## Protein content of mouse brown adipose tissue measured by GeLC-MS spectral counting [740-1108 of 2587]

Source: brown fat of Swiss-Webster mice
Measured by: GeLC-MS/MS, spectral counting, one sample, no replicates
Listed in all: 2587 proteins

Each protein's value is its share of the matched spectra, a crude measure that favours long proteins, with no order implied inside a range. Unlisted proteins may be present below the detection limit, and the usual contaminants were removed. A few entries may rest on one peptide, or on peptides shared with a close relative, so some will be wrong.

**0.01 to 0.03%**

| gene name | protein |
| --- | --- |
| 1300017J02Rik | Putative uncharacterized protein |
| 1700020C11Rik | Mitochondrial 18 kDa protein |
| 1810035L17Rik | SRA stem-loop-interacting RNA-binding protein, mitochondrial |
| 2310061I04Rik | hypothetical protein LOC69662 |
| 2610301G19Rik | Protein KIAA1967 homolog |
| 4930402E16Rik | Pyruvate dehydrogenase phosphatase regulatory subunit, mitochondrial |
| 5730469M10Rik | Uncharacterized protein C10orf58 homolog |
| 9030617O03Rik | UPF0317 protein C14orf159 homolog, mitochondrial |
| Abca8a | ABC-type organic anion transporter ABCA8A |
| Abce1 | ATP-binding cassette sub-family E member 1 |
| Abcf1 | ATP-binding cassette sub-family F member 1 |
| Abhd11 | sn-1-specific diacylglycerol lipase ABHD11 |
| Abhd5 | 1-acylglycerol-3-phosphate O-acyltransferase ABHD5 |
| Acbd3 | Golgi resident protein GCP60 |
| Acot1 | Acyl-coenzyme A thioesterase 1 |
| Acot2 | Acyl-coenzyme A thioesterase 2, mitochondrial |
| Actr3 | Actin-related protein 3 |
| Adk | Adenosine kinase |
| Adsl | Adenylosuccinate lyase |
| Agrn | Agrin |
| Ahsa1 | Activator of 90 kDa heat shock protein ATPase homolog 1 |
| AI314180 | Proteasome-associated protein ECM29 homolog |
| Aifm2 | Ferroptosis suppressor protein 1 |
| Akr1a4 | Alcohol dehydrogenase |
| Aldh9a1 | 4-trimethylaminobutyraldehyde dehydrogenase |
| Ampd1 | AMP deaminase 1 |
| Ampd3 | AMP deaminase 3 |
| Ank2 | Ankyrin-2 |
| Anp32a | Acidic leucine-rich nuclear phosphoprotein 32 family member A |
| Anxa3 | Annexin A3 |
| Anxa4 | Annexin A4 |
| Anxa7 | Annexin A7 |
| Aox1 | Aldehyde oxidase 1 |
| Ap3b1 | AP-3 complex subunit beta-1 |
| Ap3d1 | AP-3 complex subunit delta-1 |
| Apoa1bp | Apolipoprotein A-I-binding protein |
| Apoe | Apolipoprotein E |
| Apoo | MICOS complex subunit Mic26 |
| Aqp1 | Aquaporin-1 |
| Arap1 | Arf-GAP with Rho-GAP domain, ANK repeat and PH domain-containing protein 1 |
| Arcn1 | Coatomer subunit delta |
| Arpc1b | Actin-related protein 2/3 complex subunit 1B |
| Arpc2 | Actin-related protein 2/3 complex subunit 2 |
| Asph | Aspartyl/asparaginyl beta-hydroxylase |
| Atp2b1 | Plasma membrane calcium-transporting ATPase 1 |
| Atp5c1 | ATP synthase subunit gamma, mitochondrial |
| AU042671 | hypothetical protein LOC269700 isoform 1 |
| Auh | Methylglutaconyl-CoA hydratase, mitochondrial |
| Bat1a | Spliceosome RNA helicase Bat1 |
| BC002163 | NADH dehydrogenase [ubiquinone] iron-sulfur protein 5 |
| Bcam | Basal cell adhesion molecule |
| Bgn | Biglycan |
| Btf3l4 | Transcription factor BTF3 homolog 4 |
| Cad | Multifunctional protein CAD |
| Calu | Calumenin |
| Cap1 | Adenylyl cyclase-associated protein 1 |
| Capns1 | Calpain small subunit 1 |
| Capza2 | F-actin-capping protein subunit alpha-2 |
| Car1 | Carbonic anhydrase 1 |
| Carkd | Carbohydrate kinase domain-containing protein |
| Cav2 | Caveolin-2 |
| Ccbl2 | Kynurenine--oxoglutarate transaminase 3 |
| Cd93 | Complement component C1q receptor |
| Cdc42 | Cell division control protein 42 homolog |
| Cds2 | Phosphatidate cytidylyltransferase 2 |
| Cfl2 | Cofilin-2 |
| Chchd2 | Coiled-coil-helix-coiled-coil-helix domain-containing protein 2 |
| Chd4 | Chromodomain-helicase-DNA-binding protein 4 |
| Ciapin1 | Anamorsin |
| Cisd1 | CDGSH iron-sulfur domain-containing protein 1 |
| Ckap5 | Cytoskeleton-associated protein 5 |
| Clic4 | Chloride intracellular channel protein 4 |
| Clpb | Mitochondrial disaggregase |
| Clptm1 | Putative lipid scramblase CLPTM1 |
| Cmpk1 | UMP-CMP kinase |
| Cndp2 | Cytosolic non-specific dipeptidase |
| Col15a1 | Collagen alpha-1(XV) chain |
| Col1a1 | Collagen alpha-1(I) chain |
| Col6a3 | Col6a3 protein |
| Cope | Coatomer subunit epsilon |
| Coq3 | Ubiquinone biosynthesis O-methyltransferase, mitochondrial |
| Coq4 | Ubiquinone biosynthesis protein COQ4 homolog, mitochondrial |
| Coro1b | Coronin-1B |
| Coro7 | Coronin-7 |
| Cox7a2l | Cox7a2l protein |
| Crip2 | Cysteine-rich protein 2 |
| Crls1 | Cardiolipin synthase (CMP-forming) |
| Cryab | Alpha-crystallin B chain |
| Cryz | Quinone oxidoreductase |
| Csad | Cysteine sulfinic acid decarboxylase |
| Ctnnd1 | Catenin delta-1 |
| Cyb5 | Cytochrome b5 |
| Cyb5b | Cytochrome b5 type B |
| Cyb5r1 | NADH-cytochrome b5 reductase 1 |
| Cyfip1 | Cytoplasmic FMR1-interacting protein 1 |
| Cyfip2 | Cytoplasmic FMR1-interacting protein 2 |
| D030016E14Rik | UPF0636 protein C4orf41 homolog |
| D2hgdh | D-2-hydroxyglutarate dehydrogenase, mitochondrial |
| Dag1 | Dystroglycan 1 |
| Dctn2 | Dynactin subunit 2 |
| Ddost | Dolichyl-diphosphooligosaccharide--protein glycosyltransferase 48 kDa subunit |
| Ddx3y | ATP-dependent RNA helicase DDX3Y |
| Ddx58 | Probable ATP-dependent RNA helicase DDX58 |
| Dhdh | Trans-1,2-dihydrobenzene-1,2-diol dehydrogenase |
| Dhodh | Dihydroorotate dehydrogenase (quinone), mitochondrial |
| Dhrs7 | Dehydrogenase/reductase SDR family member 7 |
| Dhrs7b | Dehydrogenase/reductase SDR family member 7B |
| Dhtkd1 | 2-oxoadipate dehydrogenase complex component E1 |
| Dhx15 | ATP-dependent RNA helicase DHX15 |
| Dhx30 | ATP-dependent RNA helicase DHX30 |
| Dhx9 | ATP-dependent RNA helicase A |
| Dmxl1 | DmX-like protein 1 |
| Dnaja3 | DnaJ homolog subfamily A member 3, mitochondrial |
| Dock1 | Dedicator of cytokinesis protein 1 |
| Dock9 | Dedicator of cytokinesis protein 9 |
| Dpysl3 | Dihydropyrimidinase-related protein 3 |
| Dstn | Destrin |
| Eef1b2 | Elongation factor 1-beta |
| EG628438 | CPN10-like protein |
| Ehbp1l1 | EH domain-binding protein 1-like protein 1 |
| Eif2s1 | Eukaryotic translation initiation factor 2 subunit 1 |
| Eif3d | Eukaryotic translation initiation factor 3 subunit D |
| Eif4a2 | Eukaryotic initiation factor 4A-II |
| Eif4g2 | Eukaryotic translation initiation factor 4 gamma 2 |
| Eif4g3 | Eukaryotic translation initiation factor 4 gamma 3 |
| Eif5b | Eukaryotic translation initiation factor 5B |
| Endog | Endonuclease G, mitochondrial |
| Enpep | Glutamyl aminopeptidase |
| Ermp1 | Endoplasmic reticulum metallopeptidase 1 |
| Es22 | Liver carboxylesterase 22 |
| Exoc4 | Exocyst complex component 4 |
| F2 | Prothrombin |
| Fam129a | Protein Niban |
| Farsb | Phenylalanine--tRNA ligase beta subunit |
| Fis1 | Mitochondrial fission 1 protein |
| Fkbp1a | Peptidyl-prolyl cis-trans isomerase FKBP1A |
| Flad1 | FAD synthase |
| Fry | Protein furry homolog |
| Fyco1 | FYVE and coiled-coil domain-containing protein 1 |
| Gbas | Protein NipSnap homolog 2 |
| Gbf1 | Golgi-specific brefeldin A-resistance guanine nucleotide exchange factor 1 |
| Gfm2 | Ribosome-releasing factor 2, mitochondrial |
| Glg1 | Golgi apparatus protein 1 |
| Glrx3 | Glutaredoxin-3 |
| Gm10132 | 60S ribosomal protein L23a |
| Gm10145 | similar to LOC446231 protein |
| Gm10159 | 40S ribosomal protein S13 |
| Gm14231 | similar to 60S ribosomal protein L9 |
| Gm15500 | 60S ribosomal protein L5 |
| Gm5044 | hypothetical protein isoform 2 |
| Gm5457 | hypothetical protein |
| Gm6180 | similar to Cofilin-1 (Cofilin, non-muscle isoform) isoform 1 |
| Gnao1 | Guanine nucleotide-binding protein G(o) subunit alpha |
| Gnb2 | Guanine nucleotide-binding protein G(I)/G(S)/G(T) subunit beta-2 |
| Gphn | Gephyrin |
| Gpt | Alanine aminotransferase 1 |
| Gpx1 | Glutathione peroxidase 1 |
| Gpx4 | Phospholipid hydroperoxide glutathione peroxidase GPX4 |
| Gyg | Glycogenin-1 |
| Gyk | Glycerol kinase |
| Gys2 | Glycogen [starch] synthase, liver |
| Hars2 | Histidine--tRNA ligase, mitochondrial |
| Hdhd2 | Haloacid dehalogenase-like hydrolase domain-containing protein 2 |
| Hdhd3 | Haloacid dehalogenase-like hydrolase domain-containing protein 3 |
| Hebp1 | Heme-binding protein 1 |
| Hectd1 | E3 ubiquitin-protein ligase HECTD1 |
| Hint1 | Adenosine 5'-monophosphoramidase HINT1 |
| Hmgcl | Hydroxymethylglutaryl-CoA lyase, mitochondrial |
| Hnrnpa3 | Heterogeneous nuclear ribonucleoprotein A3 |
| Hnrnpl | Heterogeneous nuclear ribonucleoprotein L |
| Hnrnpm | Heterogeneous nuclear ribonucleoprotein M |
| Hnrnpul2 | Heterogeneous nuclear ribonucleoprotein U-like protein 2 |
| Hprt1 | Hypoxanthine-guanine phosphoribosyltransferase |
| Hspb6 | Heat shock protein beta-6 |
| Ilk | Scaffold protein ILK |
| Inppl1 | Phosphatidylinositol 3,4,5-trisphosphate 5-phosphatase 2 |
| IPI00131193 | Cytochrome c oxidase subunit 3 |
| Isoc1 | Isochorismatase domain-containing protein 1 |
| Isyna1 | Inositol-3-phosphate synthase 1 |
| Itga7 | Integrin alpha-7 |
| Itpa | Inosine triphosphate pyrophosphatase |
| Jup | Junction plakoglobin |
| Kif13b | kinesin family member 13B |
| Lace1 | Lactation elevated protein 1 |
| Lcp1 | Plastin-2 |
| Ldhd | Probable D-lactate dehydrogenase, mitochondrial |
| Lifr | Leukemia inhibitory factor receptor |
| Lman1 | Protein ERGIC-53 |
| LOC100039355 | Rps16 protein |
| LOC100044383 | Polyribonucleotide nucleotidyltransferase 1, mitochondrial |
| LOC100046344 | Nucleoside diphosphate kinase A |
| LOC100047889 | ATP synthase mitochondrial F1 complex assembly factor 2 |
| LOC677317 | hypothetical protein isoform 4 |
| Lypla1 | Acyl-protein thioesterase 1 |
| Mapk1 | Mitogen-activated protein kinase 1 |
| Marcks | Myristoylated alanine-rich C-kinase substrate |
| Mcam | Cell surface glycoprotein MUC18 |
| Mcee | Methylmalonyl-CoA epimerase, mitochondrial |
| mCG_130059 | 60S ribosomal protein L22 |
| Mia3 | Transport and Golgi organization protein 1 homolog |
| Mme | Neprilysin |
| Mpp1 | 55 kDa erythrocyte membrane protein |
| Mpst | 3-mercaptopyruvate sulfurtransferase |
| Mrpl13 | Large ribosomal subunit protein uL13m |
| Mrpl4 | Large ribosomal subunit protein uL4m |
| Mrps23 | Small ribosomal subunit protein mS23 |
| Msra | Mitochondrial peptide methionine sulfoxide reductase |
| Mtap1a | Microtubule-associated protein 1A |
| Mtx1 | Metaxin-1 |
| Mybbp1a | Myb-binding protein 1A |
| Myl6 | Myosin light polypeptide 6 |
| Mylk | Myosin light chain kinase, smooth muscle |
| Mylpf | Myosin regulatory light chain 2, skeletal muscle isoform |
| Myo18a | Unconventional myosin-XVIIIa |
| Myo6 | Unconventional myosin-VI |
| Napa | Alpha-soluble NSF attachment protein |
| Ncam1 | Neural cell adhesion molecule 1 |
| Ndufa2 | NADH dehydrogenase [ubiquinone] 1 alpha subcomplex subunit 2 |
| Ndufb3 | NADH dehydrogenase [ubiquinone] 1 beta subcomplex subunit 3 |
| Ndufb5 | NADH dehydrogenase [ubiquinone] 1 beta subcomplex subunit 5, mitochondrial |
| Nfu1 | NFU1 iron-sulfur cluster scaffold homolog, mitochondrial |
| Nos3 | Nitric oxide synthase 3 |
| Nrd1 | Nardilysin |
| Nsbp1 | Nucleosome-binding protein 1 |
| Nsfl1c | NSFL1 cofactor p47 |
| Nsun2 | RNA cytosine C(5)-methyltransferase NSUN2 |
| Nup205 | nucleoporin 205 |
| Oat | Ornithine aminotransferase, mitochondrial |
| Ociad1 | OCIA domain-containing protein 1 |
| Ogt | UDP-N-acetylglucosamine--peptide N-acetylglucosaminyltransferase 110 kDa subunit |
| Ola1 | Obg-like ATPase 1 |
| Osbp | Oxysterol-binding protein 1 |
| Oxnad1 | Oxidoreductase NAD-binding domain-containing protein 1 |
| Oxsm | 3-oxoacyl-[acyl-carrier-protein] synthase, mitochondrial |
| Pa2g4 | Proliferation-associated protein 2G4 |
| Paics | Bifunctional phosphoribosylaminoimidazole carboxylase/phosphoribosylaminoimidazole succinocarboxamide synthetase |
| Pak2 | Serine/threonine-protein kinase PAK 2 |
| Pcbp1 | Poly(rC)-binding protein 1 |
| Pcbp2 | Poly(rC)-binding protein 2 |
| Pcdh1 | Protocadherin 1 isoform 2 |
| Pde2a | cGMP-dependent 3',5'-cyclic phosphodiesterase |
| Pecam1 | Platelet endothelial cell adhesion molecule |
| Peci | Putative uncharacterized protein |
| Pgrmc1 | Membrane-associated progesterone receptor component 1 |
| Plcb3 | 1-phosphatidylinositol 4,5-bisphosphate phosphodiesterase beta-3 |
| Plcg1 | 1-phosphatidylinositol 4,5-bisphosphate phosphodiesterase gamma-1 |
| Pmpca | Mitochondrial-processing peptidase subunit alpha |
| Pmpcb | Mitochondrial-processing peptidase subunit beta |
| Pnpla2 | Patatin-like phospholipase domain-containing protein 2 |
| Pnpla8 | Calcium-independent phospholipase A2-gamma |
| Ppib | Peptidyl-prolyl cis-trans isomerase B |
| Ppif | Peptidyl-prolyl cis-trans isomerase F, mitochondrial |
| Ppp1cc | Serine/threonine-protein phosphatase PP1-gamma catalytic subunit |
| Ppp2r5a | Serine/threonine-protein phosphatase 2A 56 kDa regulatory subunit alpha isoform |
| Prelp | Prolargin |
| Prkcsh | Glucosidase 2 subunit beta |
| Prodh | Proline dehydrogenase 1, mitochondrial |
| Prosc | Proline synthetase co-transcribed bacterial homolog protein |
| Psma1 | Proteasome subunit alpha type-1 |
| Psma2 | Proteasome subunit alpha type-2 |
| Psma4 | Proteasome subunit alpha type-4 |
| Psmb1 | Proteasome subunit beta type-1 |
| Psmb4 | Proteasome subunit beta type-4 |
| Psmb5 | Proteasome subunit beta type-5 |
| Psmb6 | Proteasome subunit beta type-6 |
| Psmc1 | 26S proteasome regulatory subunit 4 |
| Psmc2 | 26S proteasome regulatory subunit 7 |
| Psmc3 | 26S proteasome regulatory subunit 6A |
| Psmc5 | 26S proteasome regulatory subunit 8 |
| Psmd11 | 26S proteasome non-ATPase regulatory subunit 11 |
| Psmd13 | 26S proteasome non-ATPase regulatory subunit 13 |
| Psme2 | Proteasome activator complex subunit 2 |
| Ptrh2 | Peptidyl-tRNA hydrolase 2, mitochondrial |
| Rab18 | Ras-related protein Rab-18 |
| Rab1b | Ras-related protein Rab-1B |
| Rab21 | Ras-related protein Rab-21 |
| Rab2a | Ras-related protein Rab-2A |
| Rab3gap2 | Rab3 GTPase-activating protein non-catalytic subunit |
| Rab5b | Ras-related protein Rab-5B |
| Rac1 | Ras-related C3 botulinum toxin substrate 1 |
| Ralb | Ras-related protein Ral-B |
| Ranbp2 | E3 SUMO-protein ligase RanBP2 |
| Rap1a | Ras-related protein Rap-1A |
| Rars | Arginyl-tRNA synthetase, cytoplasmic |
| Reep5 | Receptor expression-enhancing protein 5 |
| Rhot1 | Mitochondrial Rho GTPase 1 |
| Rpl12 | Large ribosomal subunit protein uL11 |
| Rpl23 | Large ribosomal subunit protein uL14 |
| Rpl6 | Large ribosomal subunit protein eL6 |
| Rpl7 | Large ribosomal subunit protein uL30 |
| Rpl8 | Large ribosomal subunit protein uL2 |
| Rps10 | Small ribosomal subunit protein eS10 |
| Rps11 | Small ribosomal subunit protein uS17 |
| Rps17 | Small ribosomal subunit protein eS17 |
| Rps19 | Small ribosomal subunit protein eS19 |
| Rps3a | Small ribosomal subunit protein eS1 |
| Rps5 | Small ribosomal subunit protein uS7 |
| Rps7 | Small ribosomal subunit protein eS7 |
| Rps9 | Small ribosomal subunit protein uS4 |
| Rtn4ip1 | NAD(P)H oxidoreductase RTN4IP1, mitochondrial |
| Samhd1 | Deoxynucleoside triphosphate triphosphohydrolase SAMHD1 |
| Sar1a | Small COPII coat GTPase SAR1A |
| Scarb2 | Lysosome membrane protein 2 |
| Sdr39u1 | Epimerase family protein SDR39U1 |
| Sec22b | Vesicle-trafficking protein SEC22b |
| Sec23a | Protein transport protein Sec23A |
| Sept7 | cell division cycle 10 homolog |
| Serpina1b | Alpha-1-antitrypsin 1-2 |
| Serpinc1 | Antithrombin-III |
| Serpinf2 | Alpha-2-antiplasmin |
| Sf3b3 | Splicing factor 3B subunit 3 |
| Sfpq | Splicing factor, proline- and glutamine-rich |
| Sfxn1 | Sideroflexin-1 |
| Sfxn5 | Sideroflexin-5 |
| Sgpl1 | Sphingosine-1-phosphate lyase 1 |
| Sgta | Small glutamine-rich tetratricopeptide repeat-containing protein alpha |
| Shmt1 | Serine hydroxymethyltransferase, cytosolic |
| Skiv2l | superkiller viralicidic activity 2-like |
| Skp1a | S-phase kinase-associated protein 1 |
| Slc25a12 | Electrogenic aspartate/glutamate antiporter SLC25A12, mitochondrial |
| Slc25a19 | Mitochondrial thiamine pyrophosphate carrier |
| Slc27a2 | Long-chain fatty acid transport protein 2 |
| Slc3a2 | Amino acid transporter heavy chain SLC3A2 |
| Sncg | Gamma-synuclein |
| Snrnp200 | U5 small nuclear ribonucleoprotein 200 kDa helicase |
| Sod1 | Superoxide dismutase [Cu-Zn] |
| Spg7 | Mitochondrial inner membrane m-AAA protease component paraplegin |
| Stim1 | Stromal interaction molecule 1 |
| Stoml2 | Stomatin-like protein 2, mitochondrial |
| Strap | Serine-threonine kinase receptor-associated protein |
| Syncrip | Heterogeneous nuclear ribonucleoprotein Q |
| Tagln | Transgelin |
| Tbc1d4 | TBC1 domain family member 4 |
| Tbcd | Tubulin-specific chaperone D |
| Tgm2 | Protein-glutamine gamma-glutamyltransferase 2 |
| Timm50 | Mitochondrial import inner membrane translocase subunit TIM50 |
| Tmed10 | Transmembrane emp24 domain-containing protein 10 |
| Tmem143 | Transmembrane protein 143 |
| Tmem205 | Transmembrane protein 205 |
| Tnks1bp1 | 182 kDa tankyrase-1-binding protein |
| Tnpo1 | Transportin-1 |
| Tnpo2 | Transportin-2 |
| Tomm22 | Mitochondrial import receptor subunit TOM22 homolog |
| Tomm40 | Mitochondrial import receptor subunit TOM40 homolog |
| Trim72 | Tripartite motif-containing protein 72 |
| Trip11 | thyroid hormone receptor interactor 11 |
| Ttc37 | tetratricopeptide repeat domain 37 |
| Tuba1b | Tubulin alpha-1B chain |
| Tuba4a | Tubulin alpha-4A chain |
| Tuba8 | Tubulin alpha-8 chain |
| Tubb5 | Tubulin beta-5 chain |
| Txn1 | Thioredoxin |
| Txnrd1 | Thioredoxin reductase 1, cytoplasmic |
| Ube2n | Ubiquitin-conjugating enzyme E2 N |
| Ube2o | (E3-independent) E2 ubiquitin-conjugating enzyme UBE2O |
| Ube4a | Ubiquitin conjugation factor E4 A |
| Ucp3 | Putative mitochondrial transporter UCP3 |
| Uqcrh | Cytochrome b-c1 complex subunit 6, mitochondrial |
| Usp47 | Ubiquitin carboxyl-terminal hydrolase 47 |
| Usp7 | Ubiquitin carboxyl-terminal hydrolase 7 |
| Vapa | Vesicle-associated membrane protein-associated protein A |
| Vapb | Vesicle-associated membrane protein-associated protein B |
| Vps29 | Vacuolar protein sorting-associated protein 29 |
| Wars | Tryptophanyl-tRNA synthetase, cytoplasmic |
| Xpnpep1 | Xaa-Pro aminopeptidase 1 |
| Xpo7 | Exportin-7 |
| Yars | Tyrosyl-tRNA synthetase |
| Ywhab | 14-3-3 protein beta/alpha |
| Zadh2 | Zinc-binding alcohol dehydrogenase domain-containing protein 2 |